**MAGED4 – Melanoma-associated antigen D4, Homo sapiens**

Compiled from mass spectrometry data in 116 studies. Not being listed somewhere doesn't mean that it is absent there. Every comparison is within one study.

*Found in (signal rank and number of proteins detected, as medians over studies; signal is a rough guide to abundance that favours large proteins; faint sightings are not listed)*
- H9 embryonic stem cells | #1500 of 4600 (1 study)
- iPSC-derived neuronal cells | #1900 of 7600 (1 study)
- brain | #2000 of 6300 (1 study)
- HFFF-TERT fibroblasts (Homo sapiens with human cytomegalovirus) | #2000 of 5800 (1 study)
- RCC4 cells | #2100 of 6300 (1 study)
- VL-17A cells | #2200 of 6100 (1 study)
- cerebral organoids | #2700 of 7500 (3 studies, 2200 to 4900)
- neural stem cells | #2800 of 8400 (2 studies, 1700 to 4000)
- cortical organoids | #2500 of 5500 (2 studies, 2200 to 2800)
- induced neurons | #2900 of 7600 (3 studies, 2200 to 3500)
- iPSC-derived neural cells | #3100 of 8300 (1 study)
- neurons | #2600 of 5800 (1 study)
- embryoid bodies | #2900 of 7200 (1 study)
- iPSC-derived dopaminergic neurons | #3300 of 8800 (1 study)
- hESC-derived organoids | #3000 of 7200 (1 study)
- hippocampal graft (Homo sapiens with Mus musculus) | #3100 of 7600 (1 study)
- HAP1 cells | #3200 of 7900 (4 studies, 2700 to 5400)
- diffuse intrinsic pontine glioma cells | #2300 of 4100 (1 study)
- medulloblastoma | #3300 of 8200 (1 study)
- double-positive cells | #2800 of 5800 (1 study)
- medulloblastoma tumor | #3300 of 8300 (1 study)
- foreskin fibroblasts | #3400 of 7200 (1 study)
- telencephalic organoids | #3200 of 5900 (1 study)
- iPSC-derived cortical neurons | #3100 of 5500 (2 studies, 2900 to 3300)
- HEK293T cells | #3700 of 7800 (6 studies, 3000 to 6000)
- embryonic stem cells | #4000 of 9000 (3 studies, 3600 to 4100)
- prefrontal cortex | #4000 of 8500 (1 study)
- induced pluripotent stem cells | #3800 of 7900 (10 studies, middle half 3100 to 4400)
- iPSC-derived midbrain dopaminergic neurons | #3800 of 6800 (2 studies, 3200 to 4400)
- PC-3 cells | #3900 of 7200 (4 studies, 3800 to 4600)
- germinal vesicle oocytes | #3700 of 6000 (1 study)
- iPSC-derived neurons | #4300 of 8100 (3 studies, 3400 to 4600)
- cholangiocytes | #4100 of 7500 (1 study)
- iPSC-derived cardiomyocytes | #4600 of 8800 (2 studies, 4100 to 5100)
- 2-cell embryo | #3900 of 6100 (1 study)
- neural progenitor cells | #4200 of 7300 (3 studies, 3400 to 4500)
- brain organoids (Homo sapiens with Oropouche virus) | #3600 of 5200 (1 study)
- HEK293 cells | #4400 of 7700 (5 studies, 2700 to 7500)
- pancreatic islets | #4200 of 6900 (1 study)
- midbrain organoids | #4100 of 6300 (1 study)
- skin fibroblasts | #4400 of 7300 (2 studies, 3100 to 5700)
- kidney tubular epithelial cells | #5000 of 9200 (1 study)
- skin tumor | #4200 of 6500 (1 study)
- NCI-H660 cells | #5200 of 9500 (1 study)
- MRC-5 cells (Homo sapiens with Simian adenovirus Y25 with Severe acute respiratory syndrome coronavirus 2) | #4100 of 5900 (1 study)
- mesenchymal stem cells | #4300 of 6300 (1 study)
- white matter | #4500 of 6900 (1 study)
- intestinal organoid monolayers (Homo sapiens with microbial community) | #4400 of 6300 (1 study)
- HepG2 cells | #4900 of 8000 (4 studies, 4200 to 6100)
- fibroblasts (Homo sapiens with Murine respirovirus) | #4800 of 7300 (1 study)
- fibroblasts | #4800 of 7300 (1 study)
- SH-SY5Y cells | #5500 of 9400 (3 studies, 4800 to 5700)
- U2OS cells | #5500 of 9300 (2 studies, 4300 to 6800)
- SaOS-2 cells | #4800 of 7000 (1 study)
- IMR-90 cells | #5200 of 8100 (1 study)
- MAST109 cells | #5500 of 8700 (1 study)
- Flp-In T-REx 293 cells | #5800 of 8300 (1 study)
- lentoid bodies | #5900 of 8700 (1 study)
- KCNR cells | #6000 of 8700 (1 study)
- Mast97 cells | #6000 of 8700 (1 study)

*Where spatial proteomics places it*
- cytosol | HEK293 cells, SGBS preadipocytes

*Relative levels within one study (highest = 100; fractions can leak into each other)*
- bone cancer cell lines 100, pleura cancer cell lines 43
- SUM185PE cells 100, HCC1599 cells 84, BT-549 cells 76, HCC1937 cells 56, down to HCC2157 cells 35
- embryonic stem cells 100, embryoid bodies 82, foreskin fibroblasts 57
- A3 cells 100, Jurkat cells 51, COG-LL-355h cells 44, PF-382 cells 42, down to HPB-ALL cells 3

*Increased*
- development group (neonates and infants) vs children and adults [brain microvessels isolated from post-mortem human cortex]: 4.3x (n=10)
- 30 days of differentiation vs undifferentiated stem cells [human neocortex-derived neuroepithelial stem cell cultures]: 1.7x (n=3)
- gefitinib-resistant HCC827/GR vs parental HCC827 [human HCC827 lung adenocarcinoma cells]: 1.7x (n=3)
- chronic heat stress 39 °C for 1 day vs 37 °C, wild type [human HEK293T cells]: 2.8x (n=3)
- chronic heat stress 39 °C for 4 days vs 37 °C, wild type [human HEK293T cells]: 4.1x (n=3)
- chronic heat stress 39 °C for 1 day vs 37 °C, Hsp90α knockout [human HEK293T cells]: 2.3x (n=3)
- chronic heat stress 39 °C for 4 days vs 37 °C, Hsp90α knockout [human HEK293T cells]: 2.5x (n=3); this study has 2 more such comparisons
- MG132 (from 2 h after infection) vs no MG132, in vaccinia virus infection at 12 h [human HFFF-TERT fibroblasts]: 3.6x (n=3)
- 8 uM Bortezomib (4 h) vs untreated, proliferative cells [human IMR90 lung fibroblasts]: 3.2x (n=4)
- 8 uM Bortezomib (4 h) vs untreated, senescent cells [human IMR90 lung fibroblasts]: 3.4x (n=4)
- day 7 of neuronal induction vs undifferentiated iPSCs [human iPSC-derived cells carrying doxycycline-inducible NGN2, cultured feeder-free]: 2.4x (n=3)
- day 14 of neuronal induction vs undifferentiated iPSCs [human iPSC-derived cells carrying doxycycline-inducible NGN2, cultured feeder-free]: 2.4x (n=3)
- iPSC 201B7 vs parental dermal fibroblasts [human induced pluripotent stem cells 201B7 vs human dermal fibroblasts HDF1388 in culture]: 5.2x (n=3)
- day 15 of differentiation vs day 0, wild type [human LUHMES cells differentiated towards neurons in culture]: quantified only in WT day 15 (n=3)
- squamous cell carcinoma vs adenocarcinoma [early-stage non-small cell lung cancer tumours]: 1.5x (n=32)
- TGF-β1 vs untreated [human LX-2 hepatic stellate cell line lysates]: 2.7x (n=6)
- doxycycline-induced CDS2 knockout vs DMSO vehicle [human OMM2.5 uveal melanoma cells expressing Cas9 with a doxycycline-inducible CDS2 sgRNA]: 1.6x (n=3)
- PC3 prostate cancer cells vs benign RWPE-1 cells, both in MEM [human PC3 prostate cancer cells vs human RWPE-1 benign prostate epithelial cells]: 1.9x (n=3)
- day 3 vs day 0 of neuronal induction, 2D culture [human ReNcell neural stem cells differentiated into neurons]: 4.2x (n=2)
- day 8 vs day 0 of neuronal induction, 2D culture [human ReNcell neural stem cells differentiated into neurons]: 3.2x (n=2)
- day 18 vs day 0 of neuronal induction, 2D culture [human ReNcell neural stem cells differentiated into neurons]: 2.6x (n=2)
- day 3 vs day 0 of neuronal induction, 3D culture [human ReNcell neural stem cells differentiated into neurons]: 2.3x (n=2); this study has 2 more such comparisons
- rosiglitazone vs DMSO (4 days) [in vitro differentiated human SGBS adipocytes]: 3.6x (n=4)
- 10 µM TBBPS vs DMSO (4 days) [in vitro differentiated human SGBS adipocytes]: 3.6x (n=4)
- 10 µM TCBPS vs DMSO (4 days) [in vitro differentiated human SGBS adipocytes]: 2.1x (n=4)
- rosiglitazone vs DMSO (8 days) [in vitro differentiated human SGBS adipocytes]: 3.7x (n=3); this study has 2 more such comparisons

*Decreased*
- 22Rv1 prostate cancer cells vs benign RWPE-1 cells, both in MEM [human 22Rv1 prostate cancer cells vs human RWPE-1 benign prostate epithelial cells]: 1.8x (n=3)
- osteogenic induction for 14 days vs growth medium (day 0), mock control cells [human ASC/TERT1 adipose-derived mesenchymal stem cells carrying an empty vector]: 2.2x (n=3)
- prototypic OROV BeAn infection vs mock [brain organoids derived from human induced pluripotent stem cells]: 2.9x (n=3)
- novel reassortant OROV infection vs mock [brain organoids derived from human induced pluripotent stem cells]: 3.9x (n=3)
- cortical organoids (BrainPhys medium) vs undifferentiated iPSCs [10-week cortical organoids differentiated from human induced pluripotent stem cells vs human induced pluripotent stem cells (UCLiOO017-A-1 line)]: 2.6x (n=3)
- embryoid body differentiation vs undifferentiated stem cells [embryoid bodies differentiated from human H9 embryonic stem cells vs human H9 embryonic stem cells]: 1.3x (n=3)
- hypoxia (1% O2, 1 week) vs normoxia (21% O2) [human HEK293 wild-type cells]: 1.6x (n=3)
- doxycycline-induced SPG7 E409Q vs uninduced (DMSO) [human HEK cells with inducible His-tagged SPG7]: 1.6x (n=5)
- cysteine-free medium vs complete medium (24 h) [human HEK293T cells]: 2.1x (n=4)
- acetaminophen vs DMSO vehicle [human HepG2 hepatoma cells]: 1.6x (n=3)
- day 1 vs day 0 of neuronal differentiation [H9 human embryonic stem cells differentiating into induced neurons by NGN2 induction]: 1.5x (n=2)
- day 2 vs day 0 of neuronal differentiation [H9 human embryonic stem cells differentiating into induced neurons by NGN2 induction]: 2x (n=2)
- day 4 vs day 0 of neuronal differentiation [H9 human embryonic stem cells differentiating into induced neurons by NGN2 induction]: 2.4x (n=2)
- day 6 vs day 0 of neuronal differentiation [H9 human embryonic stem cells differentiating into induced neurons by NGN2 induction]: 2.1x (n=2); this study has 3 more such comparisons
- live pathobiont cocktail (24 h) vs no treatment [preterm infant-derived intestinal epithelial organoid monolayers]: 1.9x (n=3)
- day 17 of differentiation vs day 0 [human induced pluripotent stem cells differentiated into keratinocytes in culture]: 1.6x (n=5)
- day 3 of neuronal differentiation vs undifferentiated iPSCs [human KOLF2.1J iPSCs differentiated into neurons in culture]: 1.7x (n=5)
- H1N1 (MOI 5, 48 h) vs mock infection [human iPSC-derived (KOLF2.1J) neurons differentiated for 21 days]: 1.5x (n=3)
- H1N1 (MOI 5, 5 days) vs mock infection [human iPSC-derived (KOLF2.1J) neurons differentiated for 21 days]: 1.8x (n=3)
- HSV-1 (MOI 0.1, 5 days) vs mock infection [human iPSC-derived (KOLF2.1J) neurons differentiated for 21 days]: 2.3x (n=3)
- HSV-1 (MOI 1, 5 days) vs mock infection [human iPSC-derived (KOLF2.1J) neurons differentiated for 21 days]: 2.2x (n=3)
- day 17 of differentiation vs day 0 iPSCs [human Ff-I01 iPSCs differentiated into hepatocyte-like cells in 2D culture]: 2.1x (n=2)
- LNCaP prostate cancer cells vs benign RWPE-1 cells, both in MEM [human LNCaP prostate cancer cells vs human RWPE-1 benign prostate epithelial cells]: quantified only in RWPE-1 MEM (n=3)
- long-term estrogen-deprived (LTED) vs parental, both serum-starved and unstimulated [human MCF7 breast cancer cells]: 2.5x (n=3)
- long-term estrogen-deprived (LTED) cells in their own estrogen-free medium vs parental cells in normal medium [human MCF7 breast cancer cells]: 2.1x (n=3)
- tamoxifen-resistant (TAMR) cells with 4-hydroxytamoxifen vs parental cells in normal medium [human MCF7 breast cancer cells]: 2.3x (n=3)
- long-term estrogen deprivation vs parental regular medium [human MCF7 breast cancer cells]: 1.9x (n=3)
- JWJ-01-306 (3 days) vs DMSO [human pancreatic ductal adenocarcinoma cells]: 1.5x (n=3)
- compound T (48 h) vs DMSO [human PC3 cells]: 1.9x (n=3)
- 10 µM TBBPA vs DMSO (8 days) [in vitro differentiated human SGBS adipocytes]: quantified only in DMSO 8 days (n=4)
- 10 µM TCBPA vs DMSO (8 days) [in vitro differentiated human SGBS adipocytes]: quantified only in DMSO 8 days (n=4)

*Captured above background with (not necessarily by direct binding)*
- FLAG-SPSB1 pull-down vs empty vector pull-down [anti-FLAG pull-downs from human 293FT cells]: quantified only in SPSB1 bait (n=4)
- 3xFLAG-AMBRA1 pull-down vs 3xFLAG alone, both with pevonedistat [anti-FLAG pull-downs from human BT-16 atypical teratoid rhabdoid tumor cells]: 3.8x (n=5)
- 3xFLAG-AMBRA1 pull-down vs 3xFLAG alone, both with pevonedistat [anti-FLAG pull-downs from human CHLA-266 atypical teratoid rhabdoid tumor cells]: quantified only in CHLA266 AMBRA1 inhibitor (n=5)
- TwinStrep-AMPK alpha1 pull-down vs vector control pull-down [Strep affinity pull-downs from human HEK293T cells]: quantified only in AMPK alpha1 bait (n=3)
- ubiquitin pull-down vs empty beads [Strep-Tactin pull-downs from human HEK293T cell lysate]: quantified only in ubiquitin (n=3)
- Strep-tagged ubiquitin pull-down vs empty beads [Strep-Tactin pull-downs from human HEK293T whole cell extract]: quantified only in Ub wild type (n=3)
- GFP-TRIB3 pull-down vs GFP alone [anti-GFP pull-downs from human HEK293T cells transiently expressing GFP-fusion proteins]: 19x (n=3)
- GFP-TRIB3 N-terminal deletion pull-down vs GFP alone [anti-GFP pull-downs from human HEK293T cells transiently expressing GFP-fusion proteins]: 18x (n=3)
- GFP-TRIB3 C-terminal deletion pull-down vs GFP alone [anti-GFP pull-downs from human HEK293T cells transiently expressing GFP-fusion proteins]: 25x (n=3)
- FLAG-USP19 pull-down vs FLAG-MXRA8 pull-down [anti-FLAG pull-downs from human HEK293T cells]: 3.1x (n=4)
- TurboID-Δ133p53β pull-down vs TurboID alone [streptavidin pull-downs from human U2OS Flp-In T-REx cells expressing TurboID fusions, induced with tetracycline for 24 h]: quantified only in Δ133p53β (n=3)

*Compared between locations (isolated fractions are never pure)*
- foreskin fibroblasts vs HS980 embryonic stem cells [Homo sapiens]: 1.7x lower (n=3)
- hSYN1::dTomato+ neurons vs SOX2::EGFP+ progenitors at day 40 [Homo sapiens]: 1.6x higher (n=3)